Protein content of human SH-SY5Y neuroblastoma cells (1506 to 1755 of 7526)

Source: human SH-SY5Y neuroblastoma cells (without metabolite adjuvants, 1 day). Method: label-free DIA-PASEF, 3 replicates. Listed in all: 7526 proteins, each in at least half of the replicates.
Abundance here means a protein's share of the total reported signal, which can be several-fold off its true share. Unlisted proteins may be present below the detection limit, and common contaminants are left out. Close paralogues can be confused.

  NDUFB5 (NADH dehydrogenase [ubiquinone] 1 beta subcomplex subunit 5, mitochondrial) | 100 ppm
  CLIC4 (Chloride intracellular channel protein 4) | 100 ppm
  EIF5 (Eukaryotic translation initiation factor 5) | 100 ppm
  PCOLCE (Procollagen C-endopeptidase enhancer 1) | 100 ppm
  UBE2K (Ubiquitin-conjugating enzyme E2 K) | 100 ppm
  NDUFS5 (NADH dehydrogenase [ubiquinone] iron-sulfur protein 5) | 100 ppm
  BPNT1 (3'(2'),5'-bisphosphate nucleotidase 1) | 100 ppm
  RO60 (RNA-binding protein RO60) | 100 ppm
  DAD1 (Dolichyl-diphosphooligosaccharide--protein glycosyltransferase subunit DAD1) | 100 ppm
  PLIN3 (Perilipin-3) | 100 ppm
  AP1M1 (AP-1 complex subunit mu-1) | 100 ppm
  NIT2 (Omega-amidase NIT2) | 100 ppm
  PRCP (Lysosomal Pro-X carboxypeptidase) | 100 ppm
  NRM (Nurim) | 100 ppm
  PPP1R7 (Protein phosphatase 1 regulatory subunit 7) | 100 ppm
  RAD23A (UV excision repair protein RAD23 homolog A) | 100 ppm
  CRK (Adapter molecule crk) | 100 ppm
  RRP9 (U3 small nucleolar RNA-interacting protein 2) | 100 ppm
  CNRIP1 (CB1 cannabinoid receptor-interacting protein 1) | 100 ppm
  EIF5B (Eukaryotic translation initiation factor 5B) | 100 ppm
  ACOX1 (Peroxisomal acyl-coenzyme A oxidase 1) | 100 ppm
  PCMT1 (Protein-L-isoaspartate(D-aspartate) O-methyltransferase) | 100 ppm
  FIP1L1 (Pre-mRNA 3'-end-processing factor FIP1) | 100 ppm
  RAP2C (Ras-related protein Rap-2c) | 100 ppm
  RFC4 (Replication factor C subunit 4) | 100 ppm
  UGGT2 (UDP-glucose:glycoprotein glucosyltransferase 2) | 100 ppm
  RFC2 (Replication factor C subunit 2) | 100 ppm
  KIF2C (Kinesin-like protein KIF2C) | 100 ppm
  PTPN1 (Tyrosine-protein phosphatase non-receptor type 1) | 100 ppm
  GSPT2 (Eukaryotic peptide chain release factor GTP-binding subunit ERF3B) | 100 ppm
  SRP72 (Signal recognition particle subunit SRP72) | 100 ppm
  SLC3A2 (Amino acid transporter heavy chain SLC3A2) | 99 ppm
  NUP85 (Nuclear pore complex protein Nup85) | 99 ppm
  RRP1B (Ribosomal RNA processing protein 1 homolog B) | 99 ppm
  RPL7L1 (Ribosomal protein uL30-like) | 99 ppm
  MRPS18A (Large ribosomal subunit protein mL66) | 99 ppm
  CNP (2',3'-cyclic-nucleotide 3'-phosphodiesterase) | 99 ppm
  PREB (Guanine nucleotide-exchange factor SEC12) | 99 ppm
  NDUFB3 (NADH dehydrogenase [ubiquinone] 1 beta subcomplex subunit 3) | 99 ppm
  EMC1 (ER membrane protein complex subunit 1) | 99 ppm
  USO1 (General vesicular transport factor p115) | 99 ppm
  CTBP1 (C-terminal-binding protein 1) | 99 ppm
  PRPF40A (Pre-mRNA-processing factor 40 homolog A) | 99 ppm
  MRPS17 (Small ribosomal subunit protein uS17m) | 99 ppm
  PPAT (Amidophosphoribosyltransferase) | 99 ppm
  FDXR (NADPH:adrenodoxin oxidoreductase, mitochondrial) | 98 ppm
  TPP2 (Tripeptidyl-peptidase 2) | 98 ppm
  PHF6 (PHD finger protein 6) | 98 ppm
  NDUFA2 (NADH dehydrogenase [ubiquinone] 1 alpha subcomplex subunit 2) | 98 ppm
  DIS3 (Exosome complex exonuclease RRP44) | 98 ppm
  UBA6 (Ubiquitin-like modifier-activating enzyme 6) | 98 ppm
  UCHL5 (Ubiquitin carboxyl-terminal hydrolase isozyme L5) | 98 ppm
  MRRF (Ribosome-recycling factor, mitochondrial) | 98 ppm
  SRSF11 (Serine/arginine-rich splicing factor 11) | 98 ppm
  MRPL10 (Large ribosomal subunit protein uL10m) | 98 ppm
  SAFB2 (Scaffold attachment factor B2) | 98 ppm
  CASP3 (Caspase-3) | 98 ppm
  WDR3 (WD repeat-containing protein 3) | 98 ppm
  TTF2 (Transcription termination factor 2) | 98 ppm
  UBFD1 (Ubiquitin domain-containing protein UBFD1) | 97 ppm
  VBP1 (Prefoldin subunit 3) | 97 ppm
  DNAJC11 (DnaJ homolog subfamily C member 11) | 97 ppm
  PNN (Pinin) | 97 ppm
  PPME1 (Protein phosphatase methylesterase 1) | 97 ppm
  ANXA11 (Annexin A11) | 97 ppm
  CNN2 (Calponin-2) | 97 ppm
  CDK5RAP3 (CDK5 regulatory subunit-associated protein 3) | 97 ppm
  TMX4 (Thioredoxin-related transmembrane protein 4) | 97 ppm
  MTA1 (Metastasis-associated protein MTA1) | 97 ppm
  RABL6 (Rab-like protein 6) | 97 ppm
  TRIR (Telomerase RNA component interacting RNase) | 97 ppm
  NCKAP1 (Nck-associated protein 1) | 96 ppm
  MRPS26 (Small ribosomal subunit protein mS26) | 96 ppm
  SH3GL1 (Endophilin-A2) | 96 ppm
  MTHFD1L (Monofunctional C1-tetrahydrofolate synthase, mitochondrial) | 96 ppm
  CDH2 (Cadherin-2) | 96 ppm
  GPX4 (Phospholipid hydroperoxide glutathione peroxidase GPX4) | 96 ppm
  DNAJC8 (DnaJ homolog subfamily C member 8) | 96 ppm
  SRP54 (Signal recognition particle subunit SRP54) | 96 ppm
  OPA1 (Dynamin-like GTPase OPA1, mitochondrial) | 96 ppm
  TMEM205 (Transmembrane protein 205) | 96 ppm
  GLYR1 (Cytokine-like nuclear factor N-PAC) | 95 ppm
  HINT2 (Adenosine 5'-monophosphoramidase HINT2) | 95 ppm
  ATAD1 (Outer mitochondrial transmembrane helix translocase) | 95 ppm
  RAC3 (Ras-related C3 botulinum toxin substrate 3) | 95 ppm
  DYNC1LI1 (Cytoplasmic dynein 1 light intermediate chain 1) | 95 ppm
  DHX30 (ATP-dependent RNA helicase DHX30) | 95 ppm
  BAG6 (Large proline-rich protein BAG6) | 95 ppm
  WDR36 (WD repeat-containing protein 36) | 95 ppm
  MSI1 (RNA-binding protein Musashi homolog 1) | 95 ppm
  DIAPH1 (Protein diaphanous homolog 1) | 95 ppm
  RING1 (E3 ubiquitin-protein ligase RING1) | 95 ppm
  KIF5C (Kinesin heavy chain isoform 5C) | 95 ppm
  XPO7 (Exportin-7) | 94 ppm
  SKIC8 (Superkiller complex protein 8) | 94 ppm
  PPP5C (Serine/threonine-protein phosphatase 5) | 94 ppm
  SF3B4 (Splicing factor 3B subunit 4) | 94 ppm
  COPS2 (COP9 signalosome complex subunit 2) | 94 ppm
  OSBP (Oxysterol-binding protein 1) | 94 ppm
  BTF3L4 (Transcription factor BTF3 homolog 4) | 94 ppm
  SEPTIN8 (Septin-8) | 94 ppm
  PAPSS1 (Bifunctional 3'-phosphoadenosine 5'-phosphosulfate synthase 1) | 94 ppm
  NEDD8 (Ubiquitin-like protein NEDD8) | 94 ppm
  FLOT2 (Flotillin-2) | 94 ppm
  SNX6 (Sorting nexin-6) | 94 ppm
  DNAJC19 (Mitochondrial import inner membrane translocase subunit TIM14) | 93 ppm
  PEF1 (Peflin) | 93 ppm
  ELMOD2 (ELMO domain-containing protein 2) | 93 ppm
  POFUT1 (GDP-fucose protein O-fucosyltransferase 1) | 93 ppm
  DYNC1LI2 (Cytoplasmic dynein 1 light intermediate chain 2) | 93 ppm
  PSMF1 (Proteasome inhibitor PI31 subunit) | 93 ppm
  KIF2A (Kinesin-like protein KIF2A) | 93 ppm
  DNAJB11 (DnaJ homolog subfamily B member 11) | 93 ppm
  CSRP2 (Cysteine and glycine-rich protein 2) | 93 ppm
  ENOPH1 (Enolase-phosphatase E1) | 93 ppm
  HGH1 (Protein HGH1 homolog) | 93 ppm
  SEC62 (Translocation protein SEC62) | 93 ppm
  CHMP1B (Charged multivesicular body protein 1b) | 93 ppm
  MSI2 (RNA-binding protein Musashi homolog 2) | 93 ppm
  MRPL45 (Large ribosomal subunit protein mL45) | 93 ppm
  TMEM230 (Transmembrane protein 230) | 92 ppm
  IGF2R (Cation-independent mannose-6-phosphate receptor) | 92 ppm
  TMCO1 (Calcium load-activated calcium channel) | 92 ppm
  GPS1 (COP9 signalosome complex subunit 1) | 92 ppm
  EIF2A (Eukaryotic translation initiation factor 2A) | 92 ppm
  GCDH (Glutaryl-CoA dehydrogenase, mitochondrial) | 92 ppm
  GTF3C2 (General transcription factor 3C polypeptide 2) | 92 ppm
  MRPL21 (Large ribosomal subunit protein bL21m) | 92 ppm
  FGFR2 (Fibroblast growth factor receptor 2) | 92 ppm
  EDC4 (Enhancer of mRNA-decapping protein 4) | 92 ppm
  NUP35 (Nucleoporin NUP35) | 92 ppm
  PLAA (Phospholipase A-2-activating protein) | 92 ppm
  UBL5 (Ubiquitin-like protein 5) | 92 ppm
  ACOT9 (Acyl-coenzyme A thioesterase 9, mitochondrial) | 92 ppm
  RPRD1B (Regulation of nuclear pre-mRNA domain-containing protein 1B) | 92 ppm
  MRPS31 (Small ribosomal subunit protein mS31) | 92 ppm
  HEXB (Beta-hexosaminidase subunit beta) | 92 ppm
  COTL1 (Coactosin-like protein) | 92 ppm
  PTCD3 (Small ribosomal subunit protein mS39) | 92 ppm
  RFC5 (Replication factor C subunit 5) | 91 ppm
  HDLBP (Vigilin) | 91 ppm
  DNAJB1 (DnaJ homolog subfamily B member 1) | 91 ppm
  GMPPB (Mannose-1-phosphate guanylyltransferase catalytic subunit beta) | 91 ppm
  APEH (Acylamino-acid-releasing enzyme) | 91 ppm
  SLC25A20 (Mitochondrial carnitine/acylcarnitine carrier protein) | 91 ppm
  DERL1 (Derlin-1) | 91 ppm
  SLC35B2 (Adenosine 3'-phospho 5'-phosphosulfate transporter 1) | 91 ppm
  PIN1 (Peptidyl-prolyl cis-trans isomerase NIMA-interacting 1) | 91 ppm
  NDUFAF2 (NADH dehydrogenase [ubiquinone] 1 alpha subcomplex assembly factor 2) | 91 ppm
  CAMSAP1 (Calmodulin-regulated spectrin-associated protein 1) | 91 ppm
  CHORDC1 (Cysteine and histidine-rich domain-containing protein 1) | 91 ppm
  GSDME (Gasdermin-E) | 90 ppm
  DDI2 (Protein DDI1 homolog 2) | 90 ppm
  SBDS (Ribosome maturation protein SBDS) | 90 ppm
  MPC2 (Mitochondrial pyruvate carrier 2) | 90 ppm
  TOR1AIP2 (Torsin-1A-interacting protein 2) | 90 ppm
  EIF1AX (Eukaryotic translation initiation factor 1A, X-chromosomal) | 90 ppm
  NDUFA7 (NADH dehydrogenase [ubiquinone] 1 alpha subcomplex subunit 7) | 90 ppm
  FKBP7 (Peptidyl-prolyl cis-trans isomerase FKBP7) | 90 ppm
  CYFIP1 (Cytoplasmic FMR1-interacting protein 1) | 90 ppm
  GDAP1 (Ganglioside-induced differentiation-associated protein 1) | 90 ppm
  NIPSNAP3A (Protein NipSnap homolog 3A) | 90 ppm
  EIPR1 (EARP and GARP complex-interacting protein 1) | 90 ppm
  ZMPSTE24 (CAAX prenyl protease 1 homolog) | 90 ppm
  PPP2R2A (Serine/threonine-protein phosphatase 2A 55 kDa regulatory subunit B alpha isoform) | 90 ppm
  MRPS25 (Small ribosomal subunit protein mS25) | 90 ppm
  MAPK14 (Mitogen-activated protein kinase 14) | 89 ppm
  CHMP1A (Charged multivesicular body protein 1a) | 89 ppm
  BDH2 (Dehydrogenase/reductase SDR family member 6) | 89 ppm
  EXOSC9 (Exosome complex component RRP45) | 89 ppm
  MTCH1 (Mitochondrial carrier homolog 1) | 89 ppm
  S100A6 (Protein S100-A6) | 89 ppm
  ALDH1B1 (Aldehyde dehydrogenase X, mitochondrial) | 89 ppm
  RAE1 (mRNA export factor RAE1) | 89 ppm
  GATD3B (Putative glutamine amidotransferase-like class 1 domain-containing protein 3B, mitochondrial) | 89 ppm
  RRAS2 (Ras-related protein R-Ras2) | 89 ppm
  NMT1 (Glycylpeptide N-tetradecanoyltransferase 1) | 89 ppm
  TMEM126A (Transmembrane protein 126A) | 89 ppm
  PSMD9 (26S proteasome non-ATPase regulatory subunit 9) | 89 ppm
  NIF3L1 (NIF3-like protein 1) | 89 ppm
  DPP7 (Dipeptidyl peptidase 2) | 89 ppm
  MRPL44 (Large ribosomal subunit protein mL44) | 89 ppm
  GMFB (Glia maturation factor beta) | 89 ppm
  CSNK2A2 (Casein kinase II subunit alpha') | 89 ppm
  TRIP13 (Pachytene checkpoint protein 2 homolog) | 89 ppm
  NUDT3 (Diphosphoinositol polyphosphate phosphohydrolase 1) | 89 ppm
  BID (BH3-interacting domain death agonist) | 89 ppm
  CD2BP2 (CD2 antigen cytoplasmic tail-binding protein 2) | 89 ppm
  MRPS7 (Small ribosomal subunit protein uS7m) | 88 ppm
  EI24 (Etoposide-induced protein 2.4 homolog) | 88 ppm
  TSFM (Elongation factor Ts, mitochondrial) | 88 ppm
  PDXK (Pyridoxal kinase) | 88 ppm
  CEPT1 (Choline/ethanolaminephosphotransferase 1) | 88 ppm
  ARPC5L (Actin-related protein 2/3 complex subunit 5-like protein) | 88 ppm
  ARL1 (ADP-ribosylation factor-like protein 1) | 88 ppm
  ERO1A (ERO1-like protein alpha) | 88 ppm
  COPS4 (COP9 signalosome complex subunit 4) | 88 ppm
  TIAL1 (Nucleolysin TIAR) | 88 ppm
  DNMT1 (DNA (cytosine-5)-methyltransferase 1) | 88 ppm
  BYSL (Bystin) | 88 ppm
  LCLAT1 (Lysocardiolipin acyltransferase 1) | 88 ppm
  MRPS22 (Small ribosomal subunit protein mS22) | 88 ppm
  CHERP (Calcium homeostasis endoplasmic reticulum protein) | 88 ppm
  UBA3 (NEDD8-activating enzyme E1 catalytic subunit) | 88 ppm
  ISOC2 (Isochorismatase domain-containing protein 2) | 87 ppm
  ACSL3 (Fatty acid CoA ligase Acsl3) | 87 ppm
  MINPP1 (Multiple inositol polyphosphate phosphatase 1) | 87 ppm
  DCAKD (Dephospho-CoA kinase domain-containing protein) | 87 ppm
  CAPZA2 (F-actin-capping protein subunit alpha-2) | 87 ppm
  CTNNA2 (Catenin alpha-2) | 87 ppm
  ADSL (Adenylosuccinate lyase) | 87 ppm
  BACC1 (BPTF-associated chromatin complex component 1) | 87 ppm
  NDUFAF3 (NADH dehydrogenase [ubiquinone] 1 alpha subcomplex assembly factor 3) | 87 ppm
  CLINT1 (Clathrin interactor 1) | 87 ppm
  PUM3 (Pumilio homolog 3) | 87 ppm
  RANBP3 (Ran-binding protein 3) | 87 ppm
  EIF2B1 (Translation initiation factor eIF2B subunit alpha) | 87 ppm
  SCAMP1 (Secretory carrier-associated membrane protein 1) | 87 ppm
  PPID (Peptidyl-prolyl cis-trans isomerase D) | 87 ppm
  MRPS10 (Small ribosomal subunit protein uS10m) | 87 ppm
  AP3B2 (AP-3 complex subunit beta-2) | 87 ppm
  GTF3C5 (General transcription factor 3C polypeptide 5) | 87 ppm
  ZMYM3 (Zinc finger MYM-type protein 3) | 87 ppm
  SMAD3 (Mothers against decapentaplegic homolog 3) | 87 ppm
  RBM10 (RNA-binding protein 10) | 87 ppm
  TIMM44 (Mitochondrial import inner membrane translocase subunit TIM44) | 87 ppm
  TSG101 (Tumor susceptibility gene 101 protein) | 87 ppm
  NPM3 (Nucleoplasmin-3) | 87 ppm
  PRXL2A (Peroxiredoxin-like 2A) | 87 ppm
  TGM2 (Protein-glutamine gamma-glutamyltransferase 2) | 86 ppm
  DCTN1 (Dynactin subunit 1) | 86 ppm
  NCLN (BOS complex subunit NCLN) | 86 ppm
  CUL4B (Cullin-4B) | 86 ppm
  ETHE1 (Persulfide dioxygenase ETHE1, mitochondrial) | 86 ppm
  COPG1 (Coatomer subunit gamma-1) | 86 ppm
  NCOA5 (Nuclear receptor coactivator 5) | 86 ppm
  ARMC10 (Armadillo repeat-containing protein 10) | 86 ppm
  TSN (Translin) | 86 ppm
  PRPSAP2 (Phosphoribosyl pyrophosphate synthase-associated protein 2) | 86 ppm
  MAP2K2 (Dual specificity mitogen-activated protein kinase kinase 2) | 86 ppm
  UROD (Uroporphyrinogen decarboxylase) | 86 ppm
  ZRANB2 (Zinc finger Ran-binding domain-containing protein 2) | 86 ppm
  CPSF3 (Cleavage and polyadenylation specificity factor subunit 3) | 86 ppm
  CSTF1 (Cleavage stimulation factor subunit 1) | 86 ppm
  PEA15 (Astrocytic phosphoprotein PEA-15) | 86 ppm
  SYNJ2BP (Synaptojanin-2-binding protein) | 85 ppm
  HEXA (Beta-hexosaminidase subunit alpha) | 85 ppm
  CCDC86 (Coiled-coil domain-containing protein 86) | 85 ppm
  SACM1L (Phosphatidylinositol-3-phosphatase SAC1) | 85 ppm
  MRPS2 (Small ribosomal subunit protein uS2m) | 85 ppm